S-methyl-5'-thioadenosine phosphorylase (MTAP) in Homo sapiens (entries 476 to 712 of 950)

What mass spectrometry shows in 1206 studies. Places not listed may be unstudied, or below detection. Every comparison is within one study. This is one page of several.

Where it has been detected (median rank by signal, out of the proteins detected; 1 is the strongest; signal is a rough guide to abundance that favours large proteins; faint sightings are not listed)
  colon goblet cells — no. 1700 of 6800 (1 study)
  RPMI-8226 cells — no. 1500 of 4900 (3 studies, 770 to 1600)
  LN-229 cells — no. 1100 of 2900 (1 study)
  pancreatic ductal adenocarcinoma xenograft (Homo sapiens with Mus musculus) — no. 1100 of 2800 (1 study)
  umbilical cord blood — no. 1000 of 2200 (1 study)
  UPMM3 cells — no. 1200 of 3200 (1 study)
  hepatocyte-like cells — no. 1200 of 3300 (1 study)
  lymph node perfusate — no. 820 of 1500 (1 study)
  iPSC-derived neuronal cells — no. 1900 of 7600 (1 study)
  iPSC-derived cortical neurons — no. 1600 of 5500 (2 studies, 1400 to 1800)
  midbrain organoids — no. 1400 of 4400 (2 studies, 1200 to 1600)
  testis — no. 1600 of 5700 (1 study)
  Huh7 cells — no. 1800 of 7300 (10 studies, middle half 1200 to 2400)
  HLE-B3 cells — no. 1500 of 4600 (1 study)
  bone marrow — no. 1300 of 3800 (2 studies, 760 to 1900)
  PL-21 cells — no. 1600 of 5700 (1 study)
  olfactory bulb — no. 1200 of 3000 (2 studies)
  telencephalic organoids — no. 1700 of 5900 (1 study)
  MUTZ-3 cells — no. 1400 of 4200 (1 study)
  DKFZ-BT40 cells — no. 1600 of 5600 (1 study)
  jejunal mucosa — no. 1700 of 6400 (1 study)
  colon mucosa — no. 1300 of 3700 (4 studies, 830 to 2000)
  AML cells — no. 1700 of 5800 (4 studies, 620 to 2400)
  AMO-1 cells — no. 1400 of 3900 (2 studies)
  bone marrow mesenchymal stromal cells — no. 1500 of 4800 (2 studies, 920 to 2100)
  kidney tubulointerstitium — no. 1800 of 6800 (1 study)
  dorsolateral prefrontal cortex — no. 1200 of 2800 (1 study)
  gastric cancer cell lines — no. 1900 of 7500 (1 study)
  Caco-2 cells (Homo sapiens with Severe acute respiratory syndrome coronavirus 2) — no. 1600 of 5100 (4 studies, 860 to 2200)
  cytotrophoblast progenitor cells — no. 1200 of 2900 (1 study)
  prostate cancer organoids — no. 1900 of 7100 (1 study)
  PEER cells — no. 1300 of 3400 (1 study)
  iris — no. 1200 of 2800 (1 study)
  NCI-H1975 cells — no. 1600 of 5500 (2 studies, 1100 to 2200)
  Caki-2 cells — no. 1300 of 3300 (1 study)
  epidermal keratinocytes — no. 1100 of 2600 (2 studies, 410 to 1800)
  Burkitt lymphoma tumor — no. 1600 of 4900 (1 study)
  brainstem organoids — no. 1200 of 3000 (1 study)
  MRC-5 cells (Homo sapiens with Simian adenovirus Y25 with Severe acute respiratory syndrome coronavirus 2) — no. 1700 of 5900 (1 study)
  iPSC-derived podocytes — no. 1300 of 3400 (1 study)
  cholangiocytes — no. 1900 of 7500 (1 study)
  pericytes (Homo sapiens with Human immunodeficiency virus 1 with Severe acute respiratory syndrome coronavirus 2) — no. 1800 of 6500 (1 study)
  interventricular septum — no. 1700 of 5400 (1 study)
  BJ fibroblasts — no. 1100 of 2500 (1 study)
  pancreatic neuroendocrine neoplasm — no. 1900 of 7000 (1 study)
  MOLM-13 cells — no. 1700 of 5800 (3 studies, 450 to 1800)
  HFF-1 cells (Homo sapiens with Monkeypox virus) — no. 1200 of 3000 (1 study)
  induced regulatory T cells — no. 1300 of 3500 (1 study)
  right atrial appendage — no. 1400 of 3900 (1 study)
  brain — no. 1500 of 4500 (4 studies, 980 to 3400)
  COR-L24 cells — no. 2100 of 8500 (1 study)
  LPS141 cells — no. 1900 of 6600 (1 study)
  MO3.13 cells — no. 1300 of 3200 (1 study)
  pancreatic tumor — no. 1600 of 5100 (4 studies, 1500 to 2800)
  C-28/I2 cells — no. 1400 of 3800 (1 study)
  lung — no. 1300 of 3200 (10 studies, middle half 1100 to 1600)
  CD8+ T cells — no. 1200 of 2600 (3 studies, 830 to 1800)
  skin-derived mast cells — no. 1500 of 4100 (1 study)
  BLM cells — no. 2000 of 7700 (1 study)
  RD cells (Homo sapiens with Enterovirus A71) — no. 1200 of 2600 (1 study)
  H460 cells — no. 1300 of 3000 (1 study)
  sputum — no. 1100 of 2200 (2 studies, 930 to 1300)
  coronary artery smooth muscle cells — no. 1400 of 3600 (2 studies, 1100 to 1700)
  endometrial stromal cells — no. 830 of 1300 (1 study)
  duodenum — no. 900 of 1500 (1 study)
  honeycomb cyst airway — no. 1400 of 3500 (1 study)
  meningioma — no. 1100 of 2100 (1 study)
  activated CD4+ T cells — no. 1400 of 3400 (1 study)
  CuFi-5 cells — no. 1400 of 3700 (1 study)
  pericytes (Homo sapiens with Severe acute respiratory syndrome coronavirus 2) — no. 1900 of 6500 (1 study)
  SF188 cells — no. 1200 of 2800 (1 study)
  HepaRG cells — no. 1100 of 2200 (3 studies, 1000 to 1400)
  menstrual blood-derived mesenchymal stem cells — no. 850 of 1300 (1 study)
  bone marrow stromal stem cells — no. 1500 of 3700 (1 study)
  jejunal enterocytes — no. 1900 of 6200 (1 study)
  iPSC-derived midbrain progenitor cells — no. 2000 of 6700 (1 study)
  HFE cells — no. 980 of 1700 (1 study)
  KURAMOCHI cells — no. 1700 of 5100 (1 study)
  sonicate fluid — no. 1300 of 2700 (1 study)
  meibomian gland carcinoma cells — no. 1500 of 3800 (1 study)
  HaCaT cells (Homo sapiens with Human alphaherpesvirus 1) — no. 1800 of 5800 (1 study)
  upper respiratory tract swabs (Homo sapiens with Severe acute respiratory syndrome coronavirus 2) — no. 850 of 1200 (1 study)
  circulating osteoprogenitor cells — no. 1300 of 2900 (1 study)
  granulosa cells — no. 1500 of 4000 (4 studies, 1300 to 2500)
  neurons — no. 1800 of 5800 (1 study)
  HD-MB03 cells — no. 1600 of 4300 (2 studies, 710 to 2500)
  prefrontal cortex — no. 1700 of 5100 (2 studies, 780 to 2700)
  BT12 cells — no. 1200 of 2400 (1 study)
  pancreatic islets — no. 1700 of 4700 (3 studies, 1700 to 1900)
  breast tumor — no. 1600 of 4100 (7 studies, 780 to 2200)
  HMC3 cells — no. 2200 of 8100 (2 studies, 570 to 3900)
  SK-N-SH cells (Homo sapiens with West Nile virus) — no. 1400 of 3200 (1 study)
  aortic smooth muscle cells — no. 1800 of 5300 (1 study)
  meninges — no. 1300 of 2800 (2 studies, 1100 to 1500)
  JJN-3 cells — no. 2300 of 8400 (1 study)
  thyroid gland — no. 1600 of 4100 (2 studies, 1300 to 2000)
  NCM460 cells — no. 920 of 1300 (1 study)
  UPMD2 cells — no. 1400 of 3200 (1 study)
  WM239A cells — no. 2100 of 7200 (1 study)
  induced neurons — no. 1900 of 5900 (5 studies, 1200 to 4000)
  colorectal adenoma — no. 1800 of 5200 (2 studies)
  PLB-985 cells — no. 1900 of 5900 (1 study)
  lung microvascular endothelial cells — no. 1700 of 4600 (1 study)
  Huh7 cells (Homo sapiens with SARS coronavirus) — no. 2100 of 6500 (1 study)
  Ewing sarcoma xenograft tumors (Homo sapiens with Mus musculus) — no. 1900 of 5600 (1 study)
  skin fibroblasts — no. 1600 of 4100 (9 studies, middle half 1000 to 1800)
  fibroblasts — no. 2000 of 5700 (6 studies, 1300 to 2700)
  iPSC-derived microglia — no. 1800 of 4800 (4 studies, 1100 to 2700)
  breast cell lines — no. 1300 of 2300 (1 study)
  OCI cells — no. 1400 of 2900 (1 study)
  rectal cancer — no. 1600 of 4000 (1 study)
  Tig120 fibroblasts — no. 1500 of 3500 (1 study)
  melanoma tumor — no. 1400 of 2700 (1 study)
  ileum — no. 1600 of 3500 (1 study)
  astrocytes (Homo sapiens with Severe acute respiratory syndrome coronavirus 2) — no. 2000 of 5600 (1 study)
  myocardium — no. 1400 of 2800 (1 study)
  HFFF-TERT fibroblasts — no. 2200 of 6900 (2 studies, 1800 to 2500)
  SK-N-SH cells (Homo sapiens with Japanese encephalitis virus) — no. 1500 of 3200 (1 study)
  LNCaP-abl cells — no. 1100 of 1900 (1 study)
  patient-derived glioblastoma cells — no. 1700 of 4100 (1 study)
  high-grade glioma — no. 1600 of 3500 (2 studies, 1400 to 1700)
  parietal cortex — no. 1600 of 3700 (1 study)
  hepatic stellate cells — no. 2100 of 6400 (1 study)
  blood platelets — no. 1400 of 3000 (2 studies, 1000 to 1900)
  Huh7 cells (Homo sapiens with Zika virus) — no. 1100 of 1800 (1 study)
  IGROV1 cells — no. 1900 of 5200 (1 study)
  nasal epithelium ALI culture (Homo sapiens with Severe acute respiratory syndrome coronavirus 2) — no. 1700 of 4300 (1 study)
  MEL202 R625G-DEG cells — no. 2400 of 7900 (1 study)
  SK-N-SH cells — no. 1500 of 3300 (1 study)
  HFFF-TERT fibroblasts (Homo sapiens with Vaccinia virus) — no. 2200 of 6900 (2 studies, 1900 to 2500)
  tumor — no. 2100 of 6200 (1 study)
  synovial membrane — no. 2200 of 7000 (1 study)
  cortical organoids — no. 1900 of 4900 (4 studies, 1100 to 2800)
  Caco-2 cells — no. 1900 of 5200 (5 studies, 600 to 3100)
  bile — no. 1200 of 2000 (2 studies, 1100 to 1400)
  nasal epithelium ALI culture — no. 1800 of 4300 (1 study)
  HFFF-TERT fibroblasts (Homo sapiens with human cytomegalovirus) — no. 2100 of 5800 (1 study)
  lung tumor — no. 1900 of 4700 (5 studies, 1600 to 3100)
  ascending colon — no. 1300 of 2300 (1 study)
  sperm — no. 1900 of 5000 (4 studies, 900 to 4900)
  myospheres — no. 1300 of 2500 (1 study)
  iPSC-derived cardiac cells — no. 2200 of 6800 (1 study)
  frontal cortex — no. 1700 of 3900 (4 studies, 1300 to 2000)
  lymph node — no. 1200 of 2000 (1 study)
  subcutaneous adipose tissue — no. 1500 of 3100 (4 studies, 600 to 2200)
  ERα-CALUX cells — no. 1900 of 4700 (1 study)
  low-density neutrophils — no. 1600 of 3200 (1 study)
  mural thrombus — no. 1100 of 1700 (1 study)
  visceral adipose tissue — no. 1300 of 2300 (3 studies, 450 to 1600)
  IMR-32 cells — no. 1500 of 3200 (1 study)
  liver spheroids — no. 2100 of 5900 (1 study)
  fibroblasts (Homo sapiens with Murine respirovirus) — no. 2400 of 7300 (1 study)
  peripheral blood AML blasts — no. 2000 of 5500 (1 study)
  Huh7 cells (Homo sapiens with Poliovirus) — no. 1200 of 1800 (1 study)
  RD cells — no. 2400 of 7700 (2 studies, 2200 to 2700)
  acute myeloid leukemia cells — no. 1800 of 4300 (1 study)
  skeletal muscle fibers — no. 1300 of 2200 (3 studies, 920 to 1500)
  vertebra — no. 2100 of 5700 (1 study)
  monocytes — no. 1500 of 2900 (4 studies, 820 to 1900)
  fibroblasts (Homo sapiens with human cytomegalovirus) — no. 2300 of 6600 (1 study)
  hepatocyte spheroids — no. 1600 of 3200 (3 studies, 1200 to 1600)
  CHME3 cells — no. 1700 of 3800 (1 study)
  cerebral cortex — no. 2100 of 5500 (4 studies, 1100 to 3300)
  temporal artery — no. 1900 of 4200 (1 study)
  astrocytes (Homo sapiens with Human immunodeficiency virus 1 with Severe acute respiratory syndrome coronavirus 2) — no. 2200 of 5600 (1 study)
  frontal lobe — no. 1600 of 3000 (1 study)
  HSMM-C3 cells — no. 1900 of 4100 (1 study)
  kidney — no. 1600 of 3100 (8 studies, middle half 1300 to 1700)
  glioblastoma primary cells — no. 1600 of 3200 (1 study)
  KBM-7 cells — no. 2500 of 7500 (1 study)
  valve interstitial cells — no. 2500 of 7600 (1 study)
  C3A cells — no. 1700 of 3400 (1 study)
  HSC-6 cells — no. 1700 of 3200 (1 study)
  OMM2.5 cells — no. 1700 of 3400 (1 study)
  fibroblasts (Homo sapiens with Human betaherpesvirus 5) — no. 2400 of 6900 (1 study)
  PNT1A cells — no. 2100 of 5300 (1 study)
  glomerulus — no. 1300 of 1800 (1 study)
  white matter — no. 1800 of 3600 (3 studies, 1100 to 2500)
  occipital artery — no. 1900 of 4200 (1 study)
  glomeruli — no. 1900 of 4000 (2 studies, 1300 to 2500)
  induced hepatocytes — no. 2300 of 5900 (1 study)
  BT-474 cells — no. 2400 of 6100 (3 studies, 1500 to 2800)
  KYSE-270 cells — no. 2700 of 8300 (1 study)
  WM-266-4 cells — no. 1500 of 2500 (1 study)
  MNT-1 cells — no. 2300 of 5800 (2 studies, 2200 to 2400)
  NCI-H929 cells — no. 2800 of 8500 (1 study)
  carotid atherosclerotic plaque — no. 2000 of 4400 (1 study)
  amniotic fluid cells — no. 1600 of 2700 (1 study)
  mammary xenograft tumor (Homo sapiens with Mus musculus) — no. 2800 of 8100 (1 study)
  TT cells — no. 2800 of 8100 (1 study)
  3D bone model — no. 1800 of 3300 (1 study)
  neuroepithelial stem cells — no. 1800 of 3200 (1 study)
  WI-38 cells — no. 1600 of 2500 (1 study)
  Hep3B2.1-7 cells — no. 2500 of 6600 (1 study)
  CD4+ CAR-T cells — no. 2200 of 5100 (1 study)
  kidney tubules — no. 2200 of 5000 (1 study)
  pelvis — no. 2300 of 5400 (1 study)
  epidermis — no. 1600 of 2600 (1 study)
  naive pluripotent stem cells — no. 2100 of 4300 (1 study)
  VM-Cub-1 cells — no. 1600 of 2400 (1 study)
  muscle-tendon tissue — no. 1800 of 3000 (1 study)
  transplanted colon organoids — no. 2200 of 4700 (1 study)
  H1792 cells — no. 1700 of 2900 (1 study)
  MDA-MB-231 cells — no. 2500 of 5900 (5 studies, 1100 to 5700)
  H1975 cells — no. 1800 of 3000 (1 study)
  iPSC-derived neural cells — no. 3000 of 8300 (1 study)
  diffuse intrinsic pontine glioma cells — no. 1700 of 2600 (1 study)
  MFM223 and MDA-MB-231 cells — no. 2700 of 6900 (1 study)
  lymphoblastoid cells — no. 2000 of 3600 (2 studies, 1800 to 2200)
  pluripotent stem cell-derived neurons — no. 2100 of 4100 (1 study)
  CaOV3 cells — no. 2400 of 5000 (1 study)
  cerebellum — no. 2000 of 3500 (4 studies, 1800 to 2600)
  D283 Med cells — no. 3300 of 9600 (1 study)
  H1944 cells — no. 1800 of 2700 (1 study)
  CD8+ T cell clones — no. 1800 of 2800 (1 study)
  dermal microvascular endothelial cells — no. 2800 of 6700 (2 studies, 2400 to 3200)
  proximal tubular epithelial cells — no. 2700 of 6400 (1 study)
  CA1 region of hippocampus — no. 2500 of 5300 (1 study)
  JHOC-5 cells — no. 2800 of 6900 (2 studies, 2000 to 3700)
  CHLA-266 cells — no. 1800 of 2700 (1 study)
  lymphoma cell lines — no. 3300 of 9100 (1 study)
  motor cortex — no. 1900 of 3000 (1 study)
  skull bone marrow — no. 2400 of 4300 (1 study)
  pancreatic tumor epithelium — no. 2000 of 3200 (1 study)
  ovarian clear cell carcinoma cells — no. 2800 of 6100 (1 study)
  embryoid bodies — no. 3100 of 7200 (1 study)
  monocytes (Homo sapiens with Zika virus) — no. 1900 of 2800 (1 study)
  OVSAHO cells — no. 2600 of 5000 (1 study)
  hippocampus — no. 2400 of 4200 (3 studies, 2100 to 2500)
  H226 cells — no. 2100 of 3100 (1 study)
  SK-BR-3 cells — no. 2800 of 5600 (3 studies, 750 to 2900)
  cardiac microtissue — no. 2200 of 3300 (1 study)
  lung adenocarcinoma cells — no. 3200 of 7100 (2 studies, 2800 to 3600)
  entorhinal cortex — no. 2600 of 4800 (1 study)
  Expi293F cells — no. 2200 of 3400 (1 study)
  premotor cortex — no. 2300 of 3700 (1 study)
  Kasumi-1 cells — no. 2700 of 5000 (2 studies, 2500 to 2900)